## LOC100499875 Ribosomal protein L19 in Glycine max [C6SXM8]

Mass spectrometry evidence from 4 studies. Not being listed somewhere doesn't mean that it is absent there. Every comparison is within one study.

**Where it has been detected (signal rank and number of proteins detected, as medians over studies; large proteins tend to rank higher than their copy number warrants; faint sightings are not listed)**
• seed: #1700 of 3500 (1 study)
• radicle: #1800 of 3100 (1 study)
• alternative protein food: #2200 of 4300 (1 study)
• root: #3700 of 5500 (1 study)